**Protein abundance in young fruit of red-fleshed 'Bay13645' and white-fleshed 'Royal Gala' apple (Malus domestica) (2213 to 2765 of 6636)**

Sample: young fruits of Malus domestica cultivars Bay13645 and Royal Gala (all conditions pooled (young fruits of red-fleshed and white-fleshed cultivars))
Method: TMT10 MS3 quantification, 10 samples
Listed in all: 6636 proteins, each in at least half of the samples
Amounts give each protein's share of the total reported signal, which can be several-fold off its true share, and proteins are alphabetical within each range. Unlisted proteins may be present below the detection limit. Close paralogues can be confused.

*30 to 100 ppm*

| gene | description |
| --- | --- |
| A0A678V3S1 | Xyloglucanase iInhibitor-like protein |
| Adh1-1 | alcohol dehydrogenase |
| atpE | ATP synthase CF1 epsilon subunit |
| CAMTA1 | CAMTA domain class transcription factor |
| DVH24_000139 | Aminotransferase class I/classII large domain-containing protein |
| DVH24_000148 | N-acetyltransferase domain-containing protein |
| DVH24_000303 | 30S ribosomal protein S9 |
| DVH24_000367 | Late embryogenesis abundant protein LEA-2 subgroup domain-containing protein |
| DVH24_000371 | Beta-galactosidase |
| DVH24_000376 | Nucleosome assembly protein 1 |
| DVH24_000377 | Glyoxylate/succinic semialdehyde reductase 2 |
| DVH24_000382 | Survival protein SurE-like phosphatase/nucleotidase domain-containing protein |
| DVH24_000481 | Exocyst subunit Exo70 family protein |
| DVH24_000524 | Translation initiation factor eIF2B subunit alpha |
| DVH24_000643 | Calcium-transporting ATPase |
| DVH24_000701 | UVR domain-containing protein |
| DVH24_000760 | CAP-Gly domain-containing protein |
| DVH24_000814 | Protein kinase domain-containing protein |
| DVH24_000834 | C2H2-type domain-containing protein |
| DVH24_000840 | Protein transport protein SEC23 |
| DVH24_000842 | phosphoribosylformylglycinamidine synthase |
| DVH24_000904 | Scaffold protein Nfu/NifU N-terminal domain-containing protein |
| DVH24_000920 | Glycoside hydrolase family 19 catalytic domain-containing protein |
| DVH24_001012 | Protein farnesyltransferase/geranylgeranyltransferase type-1 subunit alpha |
| DVH24_001185 | Methylglutaconyl-CoA hydratase |
| DVH24_001189 | PCI domain-containing protein |
| DVH24_001230 | UMP-CMP kinase |
| DVH24_001268 | Uncharacterized protein |
| DVH24_001494 | Phenylalanine ammonia-lyase |
| DVH24_001499 | RRM domain-containing protein |
| DVH24_001522 | Short-chain dehydrogenase/reductase |
| DVH24_001692 | Uncharacterized protein |
| DVH24_001764 | Uncharacterized protein |
| DVH24_002004 | Inosine triphosphate pyrophosphatase |
| DVH24_002054 | Galacturonokinase |
| DVH24_002132 | Conserved oligomeric Golgi complex subunit 6 |
| DVH24_002154 | Peroxidase |
| DVH24_002314 | (R)-mandelonitrile lyase |
| DVH24_002337 | Uncharacterized protein |
| DVH24_002543 | amidophosphoribosyltransferase |
| DVH24_002553 | Uncharacterized protein |
| DVH24_002601 | CP12 domain-containing protein |
| DVH24_002606 | Cytochrome c oxidase subunit 5C |
| DVH24_002629 | sucrose synthase |
| DVH24_002695 | Dephospho-CoA kinase |
| DVH24_002720 | OTU domain-containing protein |
| DVH24_002867 | NAB domain-containing protein |
| DVH24_003009 | Translocon Sec61/SecY plug domain-containing protein |
| DVH24_003037 | Bulb-type lectin domain-containing protein |
| DVH24_003136 | Proton pump-interactor 1 |
| DVH24_003175 | NADPH-protochlorophyllide oxidoreductase |
| DVH24_003179 | COP1-interacting protein 7 |
| DVH24_003280 | Uncharacterized protein |
| DVH24_003287 | Ribosomal protein/NADH dehydrogenase domain-containing protein |
| DVH24_003385 | Ig-like domain-containing protein |
| DVH24_003395 | RRM domain-containing protein |
| DVH24_003451 | Phytocyanin domain-containing protein |
| DVH24_003454 | DDRGK domain-containing protein 1 |
| DVH24_003608 | Uncharacterized protein |
| DVH24_003627 | Thioredoxin domain-containing protein |
| DVH24_003769 | non-specific serine/threonine protein kinase |
| DVH24_004229 | Thioredoxin domain-containing protein |
| DVH24_004230 | Phytocyanin domain-containing protein |
| DVH24_004467 | Arf-GAP domain-containing protein |
| DVH24_004498 | Uncharacterized protein |
| DVH24_004650 | Isopropylmalate dehydrogenase-like domain-containing protein |
| DVH24_004657 | Translin |
| DVH24_004778 | UBC core domain-containing protein |
| DVH24_004828 | 4-alpha-glucanotransferase |
| DVH24_004848 | DNA gyrase subunit B |
| DVH24_004933 | Pre-mRNA processing factor 4 (PRP4)-like domain-containing protein |
| DVH24_005000 | TFIIB-type domain-containing protein |
| DVH24_005088 | Large ribosomal subunit protein uL6 N-terminal domain-containing protein |
| DVH24_005095 | Uncharacterized protein |
| DVH24_005158 | Uncharacterized protein |
| DVH24_005247 | Phenylalanine ammonia-lyase |
| DVH24_005282 | Uncharacterized protein |
| DVH24_005398 | 60S acidic ribosomal protein P1 |
| DVH24_005441 | Ras-related protein RABA3 |
| DVH24_005540 | ubiquitinyl hydrolase 1 |
| DVH24_005771 | C2H2-type domain-containing protein |
| DVH24_005798 | Protein argonaute 5 |
| DVH24_005851 | Lactoylglutathione lyase |
| DVH24_006182 | fructose-bisphosphatase |
| DVH24_006412 | ATP-dependent Clp protease proteolytic subunit |
| DVH24_006432 | BRCT domain-containing protein |
| DVH24_006453 | NADH dehydrogenase [ubiquinone] 1 alpha subcomplex subunit 6 |
| DVH24_007000 | Pantothenate kinase |
| DVH24_007081 | TPX2 C-terminal domain-containing protein |
| DVH24_007111 | Glutathione S-transferase |
| DVH24_007133 | 2-oxoadipate dioxygenase/decarboxylase |
| DVH24_007154 | PPIase cyclophilin-type domain-containing protein |
| DVH24_007533 | Carboxypeptidase |
| DVH24_007612 | aspartate-semialdehyde dehydrogenase |
| DVH24_007674 | UBX domain-containing protein |
| DVH24_007711 | Isochorismatase-like domain-containing protein |
| DVH24_007724 | Armadillo-like repeats domain-containing protein |
| DVH24_007833 | EGF-like domain-containing protein |
| DVH24_008032 | Glutathione peroxidase |
| DVH24_008076 | Short-chain dehydrogenase TIC 32, chloroplastic-like |
| DVH24_008081 | Cytochrome P450 |
| DVH24_008286 | Trehalase |
| DVH24_008349 | Enoyl reductase (ER) domain-containing protein |
| DVH24_008376 | Dolichol-phosphate mannosyltransferase subunit 1 |
| DVH24_008387 | Tumor necrosis factor receptor superfamily member 21 |
| DVH24_008396 | Actin |
| DVH24_008415 | Stress up-regulated Nod 19 protein |
| DVH24_008448 | Coiled-coil domain-containing protein SCD2 |
| DVH24_008508 | Non-specific phospholipase C6 |
| DVH24_008647 | Pectate lyase |
| DVH24_008651 | Sieve element occlusion N-terminal domain-containing protein |
| DVH24_008816 | Plasma membrane ATPase |
| DVH24_008852 | EB1 C-terminal domain-containing protein |
| DVH24_009132 | Golgin candidate 2 |
| DVH24_009144 | Telomeric single stranded DNA binding POT1/Cdc13 domain-containing protein |
| DVH24_009201 | CCR4-NOT transcription complex subunit 3 |
| DVH24_009211 | Succinate--CoA ligase |
| DVH24_009373 | Fructose-1,6-bisphosphatase, cytosolic |
| DVH24_009376 | Eukaryotic translation initiation factor 5B |
| DVH24_009518 | histidine--tRNA ligase |
| DVH24_009531 | dynamin GTPase |
| DVH24_009577 | Uncharacterized protein |
| DVH24_009844 | Large ribosomal subunit protein uL5c |
| DVH24_009907 | L-galactose dehydrogenase |
| DVH24_009949 | Phosphatidylinositol-specific phospholipase C X domain-containing protein |
| DVH24_009993 | Uncharacterized protein |
| DVH24_010000 | PCI domain-containing protein |
| DVH24_010102 | Isopropylmalate dehydrogenase-like domain-containing protein |
| DVH24_010137 | Alpha-1,3-mannosyl-glycoprotein 2-beta-N-acetylglucosaminyltransferase |
| DVH24_010233 | STI1/HOP DP domain-containing protein |
| DVH24_010253 | Uncharacterized protein |
| DVH24_010271 | J domain-containing protein |
| DVH24_010360 | NTF2 domain-containing protein |
| DVH24_010575 | Uncharacterized protein |
| DVH24_010771 | Photosystem II 10 kDa polypeptide, chloroplastic |
| DVH24_010836 | Tr-type G domain-containing protein |
| DVH24_010940 | ALA-interacting subunit |
| DVH24_010958 | isocitrate dehydrogenase (NADP(+)) |
| DVH24_010981 | Glycosyltransferase family 92 protein |
| DVH24_011154 | Uncharacterized protein |
| DVH24_011361 | Subtilisin-like protease SBT5.6 |
| DVH24_011497 | Uncharacterized protein |
| DVH24_011545 | AB hydrolase-1 domain-containing protein |
| DVH24_011552 | PSP proline-rich domain-containing protein |
| DVH24_011655 | Histone H2A |
| DVH24_011780 | Phospholipase/carboxylesterase/thioesterase domain-containing protein |
| DVH24_011787 | Transcription initiation factor IIF subunit alpha |
| DVH24_012284 | L-arabinokinase |
| DVH24_012330 | NFACT RNA-binding domain-containing protein |
| DVH24_012336 | Uncharacterized protein |
| DVH24_012346 | Tocopherol cyclase |
| DVH24_012472 | Subtilisin-like protease |
| DVH24_012478 | Polyadenylate-binding protein |
| DVH24_012486 | Cysteine protease |
| DVH24_012491 | Aminotransferase class I/classII large domain-containing protein |
| DVH24_012540 | adenine phosphoribosyltransferase |
| DVH24_012574 | peptidylprolyl isomerase |
| DVH24_012613 | ENTH domain-containing protein |
| DVH24_012645 | Late embryogenesis abundant protein LEA-2 subgroup domain-containing protein |
| DVH24_012688 | CN hydrolase domain-containing protein |
| DVH24_012734 | NAD(P)-binding domain-containing protein |
| DVH24_012767 | PLD phosphodiesterase domain-containing protein |
| DVH24_012776 | Tudor domain-containing protein |
| DVH24_012867 | Uncharacterized protein |
| DVH24_012875 | Glycosyltransferase |
| DVH24_012947 | Purple acid phosphatase |
| DVH24_012974 | BZIP domain-containing protein |
| DVH24_013035 | non-specific serine/threonine protein kinase |
| DVH24_013067 | 4-coumarate--CoA ligase |
| DVH24_013068 | Chaperone DnaJ C-terminal domain-containing protein |
| DVH24_013220 | Uncharacterized protein |
| DVH24_013253 | ATP-dependent (S)-NAD(P)H-hydrate dehydratase |
| DVH24_013391 | Uncharacterized protein |
| DVH24_013561 | NADP-dependent oxidoreductase domain-containing protein |
| DVH24_013703 | Replication factor C subunit 1 |
| DVH24_013708 | Malate dehydrogenase |
| DVH24_013802 | Hydroxyisourate hydrolase |
| DVH24_013831 | Uncharacterized protein |
| DVH24_014080 | 3-phosphoshikimate 1-carboxyvinyltransferase |
| DVH24_014277 | Remorin C-terminal domain-containing protein |
| DVH24_014427 | Phosphofructokinase domain-containing protein |
| DVH24_014552 | DUF7642 domain-containing protein |
| DVH24_014631 | palmitoyl-CoA hydrolase |
| DVH24_014778 | SAC domain-containing protein |
| DVH24_014895 | Peroxidase |
| DVH24_015023 | Pectin acetylesterase |
| DVH24_015070 | NAD-dependent epimerase/dehydratase domain-containing protein |
| DVH24_015215 | GPI-anchored protein |
| DVH24_015267 | Trafficking protein particle complex subunit 6B |
| DVH24_015279 | Translation initiation factor eIF2B subunit epsilon |
| DVH24_015725 | ACB domain-containing protein |
| DVH24_015803 | Large ribosomal subunit protein uL29c |
| DVH24_015821 | SUN domain-containing protein |
| DVH24_015843 | RING-type domain-containing protein |
| DVH24_015886 | DOG1 domain-containing protein |
| DVH24_015913 | Cysteine proteinase inhibitor |
| DVH24_016036 | Ubiquitin carboxyl-terminal hydrolase |
| DVH24_016104 | Methyltransferase |
| DVH24_016181 | Clustered mitochondria protein homolog |
| DVH24_016249 | methionine S-methyltransferase |
| DVH24_016288 | leucine--tRNA ligase |
| DVH24_016292 | Uncharacterized protein |
| DVH24_016355 | protein-serine/threonine phosphatase |
| DVH24_016401 | Importin N-terminal domain-containing protein |
| DVH24_016490 | Chlorophyll a-b binding protein, chloroplastic |
| DVH24_016559 | Uncharacterized protein |
| DVH24_016622 | Xylulose kinase |
| DVH24_016692 | Pentacotripeptide-repeat region of PRORP domain-containing protein |
| DVH24_016711 | Eukaryotic translation initiation factor 3 subunit C |
| DVH24_016726 | Protein CutA, chloroplastic |
| DVH24_016734 | GRAM domain-containing protein |
| DVH24_016859 | Uncharacterized protein |
| DVH24_016888 | ER membrane protein complex subunit 3 |
| DVH24_016930 | SEP domain-containing protein |
| DVH24_016932 | PHD-type domain-containing protein |
| DVH24_017276 | GB1/RHD3-type G domain-containing protein |
| DVH24_017437 | Coatomer subunit zeta |
| DVH24_017454 | Fibronectin type III-like domain-containing protein |
| DVH24_017591 | GTD-binding domain-containing protein |
| DVH24_017649 | Transmembrane 9 superfamily member |
| DVH24_017730 | Sucrose phosphatase-like domain-containing protein |
| DVH24_017751 | Rab-GAP TBC domain-containing protein |
| DVH24_017786 | heme oxygenase (biliverdin-producing) |
| DVH24_017829 | Phospholipase/carboxylesterase/thioesterase domain-containing protein |
| DVH24_017843 | Serine-threonine kinase receptor-associated protein |
| DVH24_017962 | Uncharacterized protein |
| DVH24_018003 | dolichyl-diphosphooligosaccharide--protein glycotransferase |
| DVH24_018074 | Caffeoyl-CoA O-methyltransferase |
| DVH24_018115 | Histone-binding protein RBBP4 N-terminal domain-containing protein |
| DVH24_018219 | Uncharacterized protein |
| DVH24_018222 | Subtilisin-like protease fibronectin type-III domain-containing protein |
| DVH24_018446 | UspA domain-containing protein |
| DVH24_018468 | Acyl-[acyl-carrier-protein] hydrolase |
| DVH24_018620 | Pre-mRNA-processing factor 19 |
| DVH24_018628 | RRM domain-containing protein |
| DVH24_018718 | Pectate lyase |
| DVH24_018854 | K Homology domain-containing protein |
| DVH24_018895 | 60S acidic ribosomal protein P3 |
| DVH24_018908 | HP domain-containing protein |
| DVH24_019067 | Dynamin-type G domain-containing protein |
| DVH24_019308 | Large ribosomal subunit protein uL22c |
| DVH24_019401 | Dirigent protein |
| DVH24_019701 | Pyrroline-5-carboxylate reductase |
| DVH24_019877 | 4-coumarate--CoA ligase |
| DVH24_020086 | PCI domain-containing protein |
| DVH24_020112 | Uncharacterized protein |
| DVH24_020133 | Filament-like plant protein 4 |
| DVH24_020209 | Proteasome subunit alpha type |
| DVH24_020344 | DUF1350 domain-containing protein |
| DVH24_020447 | LOB domain-containing protein |
| DVH24_020512 | cytokinin dehydrogenase |
| DVH24_020723 | non-specific serine/threonine protein kinase |
| DVH24_020730 | Uncharacterized protein |
| DVH24_020870 | La protein 1 |
| DVH24_020924 | L-arabinokinase |
| DVH24_020935 | BURP domain-containing protein |
| DVH24_020952 | CBS domain-containing protein |
| DVH24_020966 | Plasma membrane ATPase |
| DVH24_021413 | Ribosomal protein L14 |
| DVH24_021433 | DHFR domain-containing protein |
| DVH24_021495 | 1-phosphatidylinositol 4-kinase |
| DVH24_021640 | Fucosyltransferase |
| DVH24_021687 | Cysteine protease |
| DVH24_021815 | Glutathione S-transferase |
| DVH24_021889 | Sulfurtransferase |
| DVH24_021961 | malate dehydrogenase |
| DVH24_021971 | peroxidase |
| DVH24_021977 | Peptidase A1 domain-containing protein |
| DVH24_022031 | SET domain-containing protein |
| DVH24_022034 | MOSC domain-containing protein |
| DVH24_022059 | phenylalanine--tRNA ligase |
| DVH24_022091 | Uncharacterized protein |
| DVH24_022159 | NAD(P)-binding domain-containing protein |
| DVH24_022206 | Ferredoxin--NADP reductase, chloroplastic |
| DVH24_022424 | Pentacotripeptide-repeat region of PRORP domain-containing protein |
| DVH24_022459 | TH1 domain-containing protein |
| DVH24_022468 | chitinase |
| DVH24_022473 | Pyruvate kinase |
| DVH24_022543 | tripeptidyl-peptidase II |
| DVH24_022555 | Uncharacterized protein |
| DVH24_022604 | Enoyl reductase (ER) domain-containing protein |
| DVH24_022784 | Uncharacterized protein |
| DVH24_022801 | glutamate dehydrogenase |
| DVH24_022911 | Ferritin |
| DVH24_022996 | Sedoheptulose-1,7-bisphosphatase, chloroplastic |
| DVH24_023043 | mannose-1-phosphate guanylyltransferase |
| DVH24_023065 | Protein kinase domain-containing protein |
| DVH24_023208 | Uncharacterized protein |
| DVH24_023274 | Uncharacterized protein |
| DVH24_023505 | Tubulin beta chain |
| DVH24_023548 | Small ribosomal subunit protein mS35 mitochondrial conserved domain-containing protein |
| DVH24_023644 | Uncharacterized protein |
| DVH24_023660 | H/ACA ribonucleoprotein complex subunit 2 |
| DVH24_023715 | ATP synthase subunit gamma |
| DVH24_023719 | Histone deacetylase domain-containing protein |
| DVH24_023945 | Dolichyl-diphosphooligosaccharide--protein glycosyltransferase subunit 1 |
| DVH24_023953 | Nudix hydrolase domain-containing protein |
| DVH24_023955 | Uncharacterized protein |
| DVH24_023993 | Golgi to ER traffic protein 4 homolog |
| DVH24_024015 | C3H1-type domain-containing protein |
| DVH24_024079 | Dehydroascorbate reductase |
| DVH24_024111 | Delta(3)-Delta(2)-enoyl-CoA isomerase |
| DVH24_024205 | Cucumisin-like |
| DVH24_024240 | SHSP domain-containing protein |
| DVH24_024461 | Import inner membrane translocase subunit |
| DVH24_024775 | Short-chain dehydrogenase TIC 32, chloroplastic |
| DVH24_024940 | K Homology domain-containing protein |
| DVH24_024946 | glucan endo-1,3-beta-D-glucosidase |
| DVH24_024958 | Molybdate-anion transporter |
| DVH24_024960 | AAA+ ATPase domain-containing protein |
| DVH24_024972 | DUF7725 domain-containing protein |
| DVH24_025022 | TOG domain-containing protein |
| DVH24_025068 | NERD domain-containing protein |
| DVH24_025229 | GPI ethanolamine phosphate transferase 3 |
| DVH24_025349 | GPN-loop GTPase 1 |
| DVH24_025396 | Thiaminase-2/PQQC domain-containing protein |
| DVH24_025422 | Fibronectin type III-like domain-containing protein |
| DVH24_025482 | AB hydrolase-1 domain-containing protein |
| DVH24_025666 | Cytochrome P450 77A3 |
| DVH24_025775 | DM2 domain-containing protein |
| DVH24_025841 | Uncharacterized protein |
| DVH24_026189 | Nop domain-containing protein |
| DVH24_026205 | Casein kinase II subunit alpha |
| DVH24_026393 | Tetratricopeptide SHNi-TPR domain-containing protein |
| DVH24_026500 | glucose-6-phosphate 1-epimerase |
| DVH24_026520 | AAA+ ATPase domain-containing protein |
| DVH24_026529 | Dehydrin |
| DVH24_026537 | Proteasome subunit beta |
| DVH24_026686 | Galactose oxidase-like Early set domain-containing protein |
| DVH24_026703 | NADP-dependent oxidoreductase domain-containing protein |
| DVH24_026734 | Fe2OG dioxygenase domain-containing protein |
| DVH24_026755 | Oxysterol-binding protein |
| DVH24_026831 | inorganic diphosphatase |
| DVH24_027053 | Methylcrotonoyl-CoA carboxylase subunit alpha, mitochondrial |
| DVH24_027057 | non-specific serine/threonine protein kinase |
| DVH24_027131 | CNNM transmembrane domain-containing protein |
| DVH24_027139 | Peptidase A1 domain-containing protein |
| DVH24_027179 | SCD domain-containing protein |
| DVH24_027230 | methenyltetrahydrofolate cyclohydrolase |
| DVH24_027288 | RRM domain-containing protein |
| DVH24_027324 | Peptidase S9 prolyl oligopeptidase catalytic domain-containing protein |
| DVH24_027446 | Peptidase M20 dimerisation domain-containing protein |
| DVH24_027526 | RNA helicase |
| DVH24_027720 | Pectinesterase |
| DVH24_027751 | SHSP domain-containing protein |
| DVH24_028055 | Histidine kinase/HSP90-like ATPase domain-containing protein |
| DVH24_028121 | Small ubiquitin-related modifier |
| DVH24_028133 | BAH domain-containing protein |
| DVH24_028187 | Large ribosomal subunit protein uL6 alpha-beta domain-containing protein |
| DVH24_028263 | plastoquinol--plastocyanin reductase |
| DVH24_028314 | Uncharacterized protein |
| DVH24_028381 | protein-S-isoprenylcysteine alpha-carbonyl methylesterase |
| DVH24_028384 | glucan endo-1,3-beta-D-glucosidase |
| DVH24_028397 | Metalloenzyme domain-containing protein |
| DVH24_028444 | DSBA-like thioredoxin domain-containing protein |
| DVH24_028498 | VOC domain-containing protein |
| DVH24_028653 | C2H2-type domain-containing protein |
| DVH24_028681 | Uncharacterized protein |
| DVH24_028747 | RRM domain-containing protein |
| DVH24_028814 | Fe2OG dioxygenase domain-containing protein |
| DVH24_028824 | t-SNARE coiled-coil homology domain-containing protein |
| DVH24_028974 | Nas2 N-terminal domain-containing protein |
| DVH24_029149 | MBD domain-containing protein |
| DVH24_029191 | cytochrome-b5 reductase |
| DVH24_029340 | Golgin candidate 1 |
| DVH24_029484 | threonine synthase |
| DVH24_029588 | Uncharacterized protein |
| DVH24_029713 | Vacuolar protein sorting-associated protein 35 |
| DVH24_029790 | Beta-galactosidase |
| DVH24_029905 | Small nuclear ribonucleoprotein Sm D2 |
| DVH24_029907 | Xaa-Pro aminopeptidase P |
| DVH24_029957 | Thioredoxin domain-containing protein |
| DVH24_029979 | Ethylene receptor |
| DVH24_030216 | Uncharacterized protein |
| DVH24_030323 | Leucine-rich repeat-containing N-terminal plant-type domain-containing protein |
| DVH24_030339 | Methyltransferase type 11 domain-containing protein |
| DVH24_030353 | Vacuolar protein sorting-associated protein 54 C-terminal domain-containing protein |
| DVH24_030359 | tryptophan--tRNA ligase |
| DVH24_030716 | RNA helicase |
| DVH24_030884 | Uncharacterized protein |
| DVH24_030921 | Pro-apoptotic serine protease NMA111 |
| DVH24_031004 | Ubiquitin-like domain-containing protein |
| DVH24_031018 | phosphomevalonate kinase |
| DVH24_031086 | Uncharacterized protein |
| DVH24_031201 | Small ribosomal subunit protein uS15c |
| DVH24_031254 | Signal recognition particle 54 kDa protein |
| DVH24_031263 | MPN domain-containing protein |
| DVH24_031286 | SHSP domain-containing protein |
| DVH24_031320 | Peptide deformylase |
| DVH24_031340 | MPN domain-containing protein |
| DVH24_031346 | Glutaredoxin domain-containing protein |
| DVH24_031366 | ADP,ATP carrier protein |
| DVH24_031416 | MAR-binding filament-like protein 1-1 |
| DVH24_031435 | Ribosomal protein L37 |
| DVH24_031545 | Cytochrome b-c1 complex subunit Rieske, mitochondrial |
| DVH24_031614 | Ste24 endopeptidase |
| DVH24_031624 | Phytocyanin domain-containing protein |
| DVH24_031642 | COP9 signalosome complex subunit 3 |
| DVH24_031730 | Altered inheritance of mitochondria protein 32 |
| DVH24_031792 | TOG domain-containing protein |
| DVH24_031874 | FACT complex subunit SSRP1 |
| DVH24_031901 | PDZ domain-containing protein |
| DVH24_031985 | Saccharopine dehydrogenase NADP binding domain-containing protein |
| DVH24_032293 | Glabrous enhancer-binding protein-like DBD domain-containing protein |
| DVH24_032344 | Endoplasmic reticulum transmembrane protein |
| DVH24_032347 | WRKY domain-containing protein |
| DVH24_032354 | Dentin sialophosphoprotein-like |
| DVH24_032534 | Glucose-1-phosphate adenylyltransferase |
| DVH24_032655 | Metallo-beta-lactamase domain-containing protein |
| DVH24_032727 | D-3-phosphoglycerate dehydrogenase |
| DVH24_032867 | Triosephosphate isomerase |
| DVH24_033033 | Large ribosomal subunit protein uL4c |
| DVH24_033127 | Cytochrome P450 |
| DVH24_033229 | NAD-dependent epimerase/dehydratase domain-containing protein |
| DVH24_033231 | Uncharacterized protein |
| DVH24_033266 | Thioredoxin-like fold domain-containing protein |
| DVH24_033394 | Protein phosphatase methylesterase 1 |
| DVH24_033557 | carbonic anhydrase |
| DVH24_033670 | alpha-glucan, water dikinase |
| DVH24_033672 | Pentacotripeptide-repeat region of PRORP domain-containing protein |
| DVH24_033755 | Vinorine synthase-like |
| DVH24_033833 | Mitochondrial import receptor subunit TOM20 |
| DVH24_033921 | Large ribosomal subunit protein uL23m |
| DVH24_033929 | DUF4057 domain-containing protein |
| DVH24_033983 | SAP domain-containing protein |
| DVH24_034149 | Importin N-terminal domain-containing protein |
| DVH24_034480 | EF-hand domain-containing protein |
| DVH24_034508 | AIG1-type G domain-containing protein |
| DVH24_034541 | Uncharacterized protein |
| DVH24_034576 | J domain-containing protein |
| DVH24_034621 | Probable alanine--tRNA ligase, chloroplastic |
| DVH24_034680 | SSD domain-containing protein |
| DVH24_034801 | t-SNARE coiled-coil homology domain-containing protein |
| DVH24_034911 | Small nuclear ribonucleoprotein G |
| DVH24_034913 | signal-recognition-particle GTPase |
| DVH24_035145 | NECAP PHear domain-containing protein |
| DVH24_035247 | AB hydrolase-1 domain-containing protein |
| DVH24_035625 | PCI domain-containing protein |
| DVH24_035695 | Uncharacterized protein |
| DVH24_035738 | t-SNARE coiled-coil homology domain-containing protein |
| DVH24_035739 | AAA+ ATPase domain-containing protein |
| DVH24_035745 | Tobamovirus multiplication protein 2A |
| DVH24_035763 | Dynamin-related protein 1E |
| DVH24_035790 | PH domain-containing protein |
| DVH24_035813 | non-specific serine/threonine protein kinase |
| DVH24_035829 | T-complex protein 1 subunit alpha |
| DVH24_035928 | asparagine--tRNA ligase |
| DVH24_035995 | Monocopper oxidase-like protein SKU5 |
| DVH24_036013 | Cytochrome P450 |
| DVH24_036092 | Glycosyltransferase subfamily 4-like N-terminal domain-containing protein |
| DVH24_036209 | Peptidase M24 domain-containing protein |
| DVH24_036220 | Ubiquitin-like domain-containing protein |
| DVH24_036246 | GYF domain-containing protein |
| DVH24_036272 | CRAL-TRIO domain-containing protein |
| DVH24_036421 | glutamate--tRNA ligase |
| DVH24_036602 | Uncharacterized protein |
| DVH24_036698 | Shikimate dehydrogenase |
| DVH24_036759 | ribose-5-phosphate isomerase |
| DVH24_036760 | PITH domain-containing protein |
| DVH24_036822 | Aromatic amino acid beta-eliminating lyase/threonine aldolase domain-containing protein |
| DVH24_036877 | VDE lipocalin domain-containing protein |
| DVH24_036961 | PCI domain-containing protein |
| DVH24_037063 | Phytocyanin domain-containing protein |
| DVH24_037069 | non-specific serine/threonine protein kinase |
| DVH24_037143 | V-type proton ATPase subunit |
| DVH24_037153 | Cation-transporting P-type ATPase N-terminal domain-containing protein |
| DVH24_037248 | isocitrate dehydrogenase (NADP(+)) |
| DVH24_037344 | SHSP domain-containing protein |
| DVH24_037362 | Glucose-6-phosphate 1-dehydrogenase |
| DVH24_037364 | Prohibitin |
| DVH24_037376 | Phosducin thioredoxin-like domain-containing protein |
| DVH24_037380 | Ribosome-recycling factor, chloroplastic |
| DVH24_037488 | t-SNARE coiled-coil homology domain-containing protein |
| DVH24_037593 | riboflavin kinase |
| DVH24_037641 | Laccase |
| DVH24_037653 | Co-chaperone protein p23 |
| DVH24_037681 | Ras-related protein Rab7 |
| DVH24_037702 | Dehydrogenase/reductase SDR family member 12 |
| DVH24_037879 | Phospho-2-dehydro-3-deoxyheptonate aldolase |
| DVH24_038009 | Tubulin alpha chain |
| DVH24_038025 | Uncharacterized protein |
| DVH24_038102 | 1,3-beta-glucan synthase |
| DVH24_038115 | Enoyl-ACP reductase |
| DVH24_038130 | Receptor-like serine/threonine-protein kinase |
| DVH24_038181 | POTRA domain-containing protein |
| DVH24_038286 | WPP domain-containing protein |
| DVH24_038336 | Trans-cinnamate 4-monooxygenase |
| DVH24_038415 | glucan endo-1,3-beta-D-glucosidase |
| DVH24_038423 | ALOG domain-containing protein |
| DVH24_038446 | CBM20 domain-containing protein |
| DVH24_038459 | NADH:ubiquinone reductase (non-electrogenic) |
| DVH24_038480 | Beta-glucosidase |
| DVH24_038544 | Proliferating cell nuclear antigen |
| DVH24_038548 | Neutral ceramidase |
| DVH24_038555 | Protein kinase domain-containing protein |
| DVH24_038582 | Uncharacterized protein |
| DVH24_038710 | Uncharacterized protein |
| DVH24_038849 | Uncharacterized protein |
| DVH24_039340 | 3-hydroxyacyl-[acyl-carrier-protein] dehydratase |
| DVH24_039712 | RRM domain-containing protein |
| DVH24_039763 | Mitochondrial pyruvate carrier |
| DVH24_039817 | THIF-type NAD/FAD binding fold domain-containing protein |
| DVH24_039875 | C2 domain-containing protein |
| DVH24_039950 | Uncharacterized protein |
| DVH24_039961 | glucan endo-1,3-beta-D-glucosidase |
| DVH24_040110 | Mitochondrial carrier protein |
| DVH24_040113 | Crooked neck-like protein 1 |
| DVH24_040172 | Ferredoxin thioredoxin reductase alpha chain domain-containing protein |
| DVH24_040189 | Uncharacterized protein |
| DVH24_040190 | EF-hand domain-containing protein |
| DVH24_040285 | CCZ1/INTU/HSP4 first Longin domain-containing protein |
| DVH24_040378 | Sulfhydryl oxidase |
| DVH24_040489 | Malectin-like domain-containing protein |
| DVH24_040504 | Anion-transporting ATPase-like domain-containing protein |
| DVH24_040733 | DUF4005 domain-containing protein |
| DVH24_040735 | Ubiquitin conjugating enzyme 1 |
| DVH24_040775 | Serine/threonine-protein phosphatase |
| DVH24_040817 | Bet v I/Major latex protein domain-containing protein |
| DVH24_041124 | Ubiquitin thioesterase |
| DVH24_041183 | proline--tRNA ligase |
| DVH24_041198 | t-SNARE coiled-coil homology domain-containing protein |
| DVH24_041208 | MATH domain-containing protein |
| DVH24_041247 | S1 motif domain-containing protein |
| DVH24_041268 | Prefoldin subunit 3 |
| DVH24_041475 | Calcium-binding protein 39-like |
| DVH24_041684 | Gamma-interferon-inducible lysosomal thiol reductase |
| DVH24_041774 | Translation initiation factor IF2/IF5 domain-containing protein |
| DVH24_041806 | COP9 signalosome complex subunit 6 |
| DVH24_041845 | Uncharacterized protein |
| DVH24_042178 | Aminopeptidase |
| DVH24_042426 | SUMO-activating enzyme subunit |
| DVH24_042502 | Endoplasmic reticulum vesicle transporter C-terminal domain-containing protein |
| DVH24_042665 | VPS9 domain-containing protein |
| DVH24_042771 | Alpha-L-fucosidase |
| DVH24_042789 | Delta-aminolevulinic acid dehydratase |
| FKBP72a | peptidylprolyl isomerase |
| LOX1c | Lipoxygenase |
| MdF3H | Flavanone 3-hydroxylase |
| NF-YB3 | Nuclear transcription factor Y subunit B-3-like |
| petB | Cytochrome b6 |
| psaB | Photosystem I P700 chlorophyll a apoprotein A2 |
| PURA | Adenylosuccinate synthetase, chloroplastic |
| rpl22 | Large ribosomal subunit protein uL22c |
| rps12 | Ribosomal protein S12 |
| rps15 | 30S ribosomal protein S15 |
| rps3 | Small ribosomal subunit protein uS3c |
| rps7 | Ribosomal protein S7 |
| rps8 | Ribosomal protein S8 |
| SPS | Sucrose-phosphate synthase |
| TIGa | peptidylprolyl isomerase |
| UGT71K1 | UDP-glycosyltransferase 71K1 |
| ycf1 | Hypothetical chloroplast RF1 |
| ZDS1-1 | Zeta-carotene desaturase |